# CTCF (Transcriptional repressor CTCF) in Homo sapiens [P49711] (entries 1 to 205 of 617)

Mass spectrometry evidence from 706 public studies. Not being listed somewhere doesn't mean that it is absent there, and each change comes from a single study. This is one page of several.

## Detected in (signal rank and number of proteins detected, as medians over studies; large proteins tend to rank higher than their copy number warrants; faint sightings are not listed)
- SEM cells: no. 320 of 8100 (1 study)
- BEAS-2B cells: no. 250 of 2500 (1 study)
- D283 Med cells: no. 530 of 9600 (1 study)
- pelvis bone marrow: no. 410 of 5500 (1 study)
- KBM-7 cells: no. 480 of 7500 (1 study)
- vertebra bone marrow: no. 610 of 5400 (1 study)
- acute myeloid leukemia cells: no. 600 of 4300 (1 study)
- NALM-6 cells: no. 850 of 8100 (1 study)
- 1BR3-hTERT cells: no. 880 of 7400 (1 study)
- CD34+ hematopoietic stem/progenitor cells: no. 890 of 7000 (1 study)
- double-positive cells: no. 810 of 5800 (1 study)
- iPSC-derived neuronal cells: no. 950 of 7600 (1 study)
- neurons: no. 860 of 5800 (1 study)
- SNU-C5 cells (Homo sapiens with Escherichia coli): no. 1100 of 9100 (1 study)
- MOLT-4 cells: no. 880 of 5600 (2 studies, 530 to 1200)
- MCF7 and T47D cells: no. 1100 of 7400 (1 study)
- iPSC-derived cardioids: no. 830 of 4600 (1 study)
- telencephalic organoids: no. 950 of 5900 (1 study)
- SNU-C5 cells: no. 1100 of 8000 (1 study)
- iPSC-derived neural cells: no. 1200 of 8300 (1 study)
- RC-K8 cells: no. 1200 of 7800 (1 study)
- Merkel cell carcinoma xenograft tumor (Homo sapiens with Mus musculus): no. 1400 of 11000 (1 study)
- myotubes: no. 960 of 4800 (1 study)
- medulloblastoma tumor: no. 1300 of 8300 (1 study)
- Hep3B2.1-7 cells: no. 1200 of 6600 (1 study)
- KM12L4a cells: no. 1100 of 5600 (1 study)
- cancer cell lines: no. 1300 of 6900 (2 studies, 540 to 2000)
- naive T cells: no. 1100 of 5400 (1 study)
- JJN-3 cells: no. 1400 of 8400 (1 study)
- fibroblasts (Homo sapiens with Human betaherpesvirus 5): no. 1300 of 6900 (1 study)
- CD4+CCR6+ T cells: no. 1100 of 5000 (1 study)
- skull bone marrow: no. 1100 of 4300 (1 study)
- OV231 cells: no. 1400 of 7200 (1 study)
- BT-20 cells: no. 1500 of 8100 (1 study)
- peripheral blood leukemia cells: no. 1300 of 5600 (3 studies, 1100 to 1700)
- CD34+ bone marrow cells: no. 1100 of 4100 (1 study)
- A549 cells (Homo sapiens with Human adenovirus C serotype 5): no. 1300 of 5600 (1 study)
- HEK293T cells (Homo sapiens with Severe acute respiratory syndrome coronavirus 2): no. 1300 of 5200 (1 study)
- HLE-B3 cells: no. 1200 of 4600 (1 study)
- AML blasts: no. 1300 of 5000 (1 study)
- THP-1 cells (Homo sapiens with Semliki Forest virus): no. 1300 of 4900 (1 study)
- KMS-34 cells: no. 1200 of 4700 (1 study)
- peripheral blood AML blasts: no. 1400 of 5500 (1 study)
- hESC-derived organoids: no. 1600 of 7200 (1 study)
- LNCaP AI cells: no. 1500 of 6700 (1 study)
- JeKo-1 cells: no. 1400 of 5500 (1 study)
- RD cells (Homo sapiens with Enterovirus A71): no. 960 of 2600 (1 study)
- mammary epithelial and breast cancer cell lines: no. 1300 of 4300 (1 study)
- iPSC-derived neurons: no. 1500 of 6300 (4 studies, 850 to 3800)
- Panc 10.05 cells: no. 1400 of 5500 (1 study)
- SNU-423 cells: no. 1600 of 6600 (1 study)
- T-ALL cells: no. 1400 of 4800 (2 studies, 1100 to 1600)
- NCI-H929 cells: no. 1800 of 8500 (1 study)
- neural progenitor cells: no. 1700 of 7300 (3 studies, 1100 to 2900)
- A549 cells (Homo sapiens with Simian adenovirus Y25 with Severe acute respiratory syndrome coronavirus 2): no. 1600 of 6400 (1 study)
- OCI-Ly1 cells: no. 1800 of 7900 (1 study)
- HSMM-C3 cells: no. 1300 of 4100 (1 study)
- Flp-In T-REx 293 cells: no. 1900 of 8300 (1 study)
- RS4;11 cells: no. 1600 of 5800 (1 study)
- embryoid bodies: no. 1800 of 7200 (1 study)
- medulloblastoma: no. 1900 of 7700 (2 studies, 1300 to 2400)
- CD4+ T cells: no. 1900 of 7700 (3 studies, 1800 to 2800)
- memory T cells: no. 1600 of 5500 (1 study)
- urothelial cells: no. 1800 of 7500 (1 study)
- thymus: no. 1200 of 3100 (1 study)
- cervical squamous cell carcinoma cells: no. 1700 of 6300 (1 study)
- LS180 cells: no. 2200 of 11000 (1 study)
- AC16 cells (Homo sapiens with Severe acute respiratory syndrome coronavirus 2): no. 1400 of 4400 (1 study)
- induced regulatory T cells: no. 1300 of 3500 (1 study)
- MD55A3 cells: no. 1900 of 7700 (1 study)
- urothelial cells (Homo sapiens with BK polyomavirus): no. 1900 of 7500 (1 study)
- LM2 cells: no. 1900 of 7400 (1 study)
- BE(2)-C cells: no. 1600 of 5400 (2 studies, 1500 to 1800)
- low-grade serous ovarian carcinoma cell lines: no. 1600 of 5500 (1 study)
- SW480 and SW620 cells: no. 1400 of 3700 (1 study)
- SK-N-BE(2) cells (Homo sapiens with Human alphaherpesvirus 3): no. 1700 of 5600 (1 study)
- HK-2 cells (Homo sapiens with Severe acute respiratory syndrome coronavirus 2): no. 1500 of 4300 (1 study)
- conventional CD4+ T cells: no. 1200 of 3000 (1 study)
- trophectoderm-like cells: no. 2100 of 8600 (1 study)
- gastric cancer cell lines: no. 2000 of 7500 (1 study)
- renal proximal tubular epithelial cells: no. 2000 of 7500 (1 study)
- renal proximal tubular epithelial cells (Homo sapiens with BK polyomavirus): no. 2000 of 7500 (1 study)
- cultured breast cell line: no. 1900 of 6900 (1 study)
- ovarian clear cell carcinoma cells: no. 1800 of 6100 (1 study)
- frontal lobe: no. 1300 of 3000 (1 study)
- CD3+ T cells: no. 1300 of 3100 (1 study)
- 293T cells (Homo sapiens with Severe acute respiratory syndrome coronavirus 2): no. 2000 of 7600 (1 study)
- SK-N-SH cells (Homo sapiens with Severe acute respiratory syndrome coronavirus 2): no. 1600 of 4600 (1 study)
- OCI-AML2 cells: no. 1700 of 5200 (2 studies, 1300 to 2100)
- low-grade serous ovarian cancer cells: no. 1400 of 3400 (1 study)
- pancreatic stroma: no. 1700 of 5300 (1 study)
- THP-1 cells: no. 1800 of 6100 (10 studies, middle half 1200 to 2100)
- BT-549 cells: no. 2000 of 7200 (2 studies, 1800 to 2200)
- 293T cells: no. 2100 of 7600 (1 study)
- regulatory T cells: no. 1300 of 3100 (1 study)
- NB4 cells: no. 1700 of 4900 (2 studies, 1400 to 1900)
- MKL-1 cells (Homo sapiens with Merkel cell polyomavirus): no. 1500 of 3900 (1 study)
- breast: no. 1900 of 5900 (1 study)
- SCC13 cells: no. 1600 of 4400 (1 study)
- HaCaT cells: no. 2200 of 8400 (3 studies, 2000 to 4200)
- synovial membrane: no. 2000 of 7000 (1 study)
- activated CD4+ T cells: no. 1400 of 3400 (1 study)
- pluripotent stem cell-derived neurons: no. 1600 of 4100 (1 study)
- naive pluripotent stem cells: no. 1600 of 4300 (1 study)
- RH36 cells: no. 1600 of 4300 (1 study)
- pancreatic cancer cells: no. 2000 of 6300 (3 studies, 2000 to 2600)
- embryonic stem cells: no. 2100 of 7100 (6 studies, 450 to 3600)
- KG-1a cells: no. 1900 of 6000 (1 study)
- SW620 cells: no. 2000 of 6700 (4 studies, 1200 to 2600)
- Jurkat cells: no. 2000 of 6300 (16 studies, middle half 1500 to 2900)
- ML-2 cells: no. 1900 of 5800 (1 study)
- Ramos cells: no. 1700 of 4500 (5 studies, 1200 to 2500)
- tonsil: no. 1800 of 5000 (1 study)
- MCF-7 cells: no. 2000 of 6400 (19 studies, middle half 1500 to 3000)
- fibroblasts (Homo sapiens with human cytomegalovirus): no. 2100 of 6600 (1 study)
- PEO1 cells: no. 2000 of 6300 (1 study)
- COR-L24 cells: no. 2400 of 8500 (1 study)
- 1321N1 cells: no. 2700 of 11000 (1 study)
- HEL92.1.7 cells: no. 2000 of 5800 (1 study)
- KYSE-270 cells: no. 2400 of 8300 (1 study)
- mobilized peripheral blood CD34+ cells: no. 2400 of 8300 (1 study)
- PLB-985 cells: no. 2000 of 5900 (1 study)
- T47D cells: no. 2000 of 5700 (4 studies, 1800 to 3400)
- Kasumi-1 cells: no. 1900 of 5200 (2 studies)
- fibroblasts (Homo sapiens with Murine respirovirus): no. 2300 of 7300 (1 study)
- SH-SY5Y cells: no. 2300 of 7500 (12 studies, middle half 1600 to 3600)
- fibroblasts: no. 2300 of 7300 (3 studies, 1800 to 2500)
- SiHa cells (Homo sapiens with Human papillomavirus type 16): no. 1700 of 3900 (1 study)
- induced pluripotent stem cells: no. 2300 of 7700 (15 studies, middle half 2000 to 2800)
- PeTa cells: no. 1600 of 3700 (1 study)
- B-ALL cells: no. 1100 of 1800 (1 study)
- HCCLM3 cells: no. 2000 of 5800 (1 study)
- Calu-3 cells: no. 2300 of 7400 (1 study)
- A549-hACE2 cells (Homo sapiens with Severe acute respiratory syndrome coronavirus 2): no. 2200 of 6700 (1 study)
- hematopoietic stem cells: no. 1600 of 3500 (1 study)
- retinal pigment epithelium: no. 2300 of 7100 (1 study)
- PL-21 cells: no. 2000 of 5700 (1 study)
- peripheral blood mononuclear cells: no. 2100 of 6300 (3 studies, 1800 to 2300)
- RKO cells: no. 2100 of 6100 (6 studies, 1500 to 2900)
- T2 cells: no. 1900 of 4700 (1 study)
- A549-hACE2 cells: no. 2200 of 6700 (1 study)
- MDA-MB-231-LM2 cells: no. 2000 of 5600 (1 study)
- A549 cells (Homo sapiens with Severe acute respiratory syndrome coronavirus 2): no. 1800 of 4500 (3 studies, 1600 to 2400)
- monocytes: no. 1700 of 3900 (1 study)
- TIG-3 cells: no. 2200 of 6700 (1 study)
- AsPC-1 cells: no. 2000 of 5300 (2 studies, 1600 to 2400)
- EOL-1 cells: no. 2100 of 5900 (1 study)
- SKM-1 cells: no. 2200 of 6000 (1 study)
- HMC3 cells: no. 2500 of 8100 (2 studies, 2100 to 2900)
- WaGa cells (Homo sapiens with Merkel cell polyomavirus): no. 1800 of 4200 (1 study)
- Huh7 cells (Homo sapiens with MERS coronavirus): no. 2300 of 6900 (1 study)
- HFFF-TERT fibroblasts: no. 2300 of 6900 (2 studies, 1300 to 3400)
- NBL-S cells: no. 1800 of 3900 (1 study)
- H441 cells: no. 2400 of 7600 (1 study)
- AML cells: no. 2200 of 5800 (2 studies, 1600 to 2700)
- ERα-CALUX cells: no. 1900 of 4700 (1 study)
- A549 cells (Homo sapiens with Influenza B virus): no. 2100 of 5300 (1 study)
- MCF10A cells: no. 2200 of 6300 (5 studies, 1200 to 5600)
- Huh7 cells (Homo sapiens with Severe acute respiratory syndrome coronavirus 2): no. 2200 of 5900 (2 studies, 2000 to 2400)
- leukemic stem/progenitor cells: no. 2500 of 7800 (1 study)
- KG-1 cells: no. 2200 of 6000 (1 study)
- MOLM-13 cells: no. 2200 of 5800 (3 studies, 1000 to 4300)
- luminal progenitor cells: no. 2200 of 5800 (1 study)
- NCI-H660 cells: no. 2800 of 9500 (1 study)
- ME-1 cells: no. 2200 of 5800 (1 study)
- SIG-M5 cells: no. 2200 of 5800 (1 study)
- SK-MEL-28 cells: no. 3000 of 11000 (1 study)
- iPSC-derived cardiac cells: no. 2400 of 6800 (1 study)
- hTERT RPE-1 cells: no. 2500 of 7100 (1 study)
- HFFF-TERT fibroblasts (Homo sapiens with Human betaherpesvirus 5): no. 2400 of 7000 (2 studies)
- HFFF-TERT fibroblasts (Homo sapiens with Vaccinia virus): no. 2400 of 6900 (2 studies, 1400 to 3500)
- OCI-AML5 cells: no. 2200 of 5900 (1 study)
- Mono-Mac-6 cells: no. 2300 of 6000 (1 study)
- BeWo b30 cells: no. 1900 of 4000 (1 study)
- HEK293T cells: no. 2200 of 5700 (30 studies, middle half 1500 to 2900)
- SU.86.86 cells: no. 2600 of 7900 (1 study)
- HepAD38 cells: no. 2000 of 4400 (1 study)
- Huh7 xenograft tumor (Homo sapiens with Mus musculus): no. 2000 of 4400 (1 study)
- Hs 578T cells: no. 2300 of 5800 (1 study)
- C-28/I2 cells: no. 1900 of 3800 (1 study)
- Calu-3 cells (Homo sapiens with Severe acute respiratory syndrome coronavirus 2): no. 2600 of 7400 (3 studies, 1700 to 4300)
- HEK293 cells: no. 2500 of 6900 (33 studies, middle half 1900 to 3200)
- peripheral blood leukocytes: no. 1900 of 4100 (1 study)
- A431 cells: no. 2700 of 7900 (3 studies, 2400 to 3800)
- SK-BR-3 cells: no. 2300 of 5600 (3 studies, 2000 to 3200)
- pluripotent stem cells: no. 2300 of 5600 (1 study)
- intermediate monocytes: no. 2000 of 4100 (1 study)
- H9 embryonic stem cells: no. 2100 of 4600 (1 study)
- OV81.2 cells: no. 2600 of 7200 (1 study)
- HaCaT cells (Homo sapiens with Human alphaherpesvirus 1): no. 2400 of 5800 (1 study)
- BxPC-3 cells: no. 1800 of 3400 (2 studies, 1700 to 1900)
- cerebral organoids: no. 2400 of 5700 (6 studies, 1400 to 3000)
- skin tumor: no. 2500 of 6500 (1 study)
- HSC-6 cells: no. 1800 of 3200 (1 study)
- MDA-MB-231 cells: no. 2300 of 5600 (20 studies, middle half 1900 to 3000)
- Ewing sarcoma xenograft tumors (Homo sapiens with Mus musculus): no. 2300 of 5600 (1 study)
- U937 cells: no. 2300 of 5400 (6 studies, 1400 to 2800)
- SW480 cells: no. 2700 of 7400 (4 studies, 920 to 3600)
- prostate cancer organoids: no. 2600 of 7100 (1 study)
- IMR-32 cells: no. 1800 of 3200 (1 study)
- OVCAR-8 cells: no. 2500 of 6300 (2 studies, 1800 to 3200)
- GAMG cells: no. 2700 of 7400 (1 study)
- A549 cells (Homo sapiens with Influenza A virus): no. 2700 of 7100 (4 studies, 1400 to 4200)
- HL-60 cells: no. 2400 of 5700 (3 studies, 2200 to 3700)
- RPMI-8226 cells: no. 2500 of 6200 (2 studies, 1300 to 3700)